Title: APZ42_023860, 60S acidic ribosomal protein P2 in Daphnia magna

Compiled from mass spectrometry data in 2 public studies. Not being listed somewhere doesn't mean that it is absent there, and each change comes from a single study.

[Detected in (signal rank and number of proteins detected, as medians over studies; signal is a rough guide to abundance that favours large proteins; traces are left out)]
* gut — #90 of 5000 (1 study)
* whole body — #130 of 4400 (1 study)
* whole organism — #390 of 2300 (1 study)